# Bacteroides thetaiotaomicron BT_3649 (Putative modulator of DNA gyrase) [Q8A1L2]

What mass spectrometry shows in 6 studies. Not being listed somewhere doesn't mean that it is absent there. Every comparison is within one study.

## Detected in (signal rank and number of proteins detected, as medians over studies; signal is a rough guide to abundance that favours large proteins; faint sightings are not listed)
- cultured cells — rank 470 of 1900 (4 studies, 140 to 510)
- cultured cells (Bacteroides thetaiotaomicron with Agathobacter rectalis) — rank 480 of 2000 (1 study)

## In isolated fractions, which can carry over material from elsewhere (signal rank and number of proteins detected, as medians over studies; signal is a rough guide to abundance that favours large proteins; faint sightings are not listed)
- cultured cells, membranes — rank 910 of 3200 (1 study)

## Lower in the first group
- outer membrane vesicles from cultures of Bacteroides thetaiotaomicron VPI-5482; glucose-6-phosphate dehydrogenase (BT1221) deletion vs wild type: 1.7x (n=5)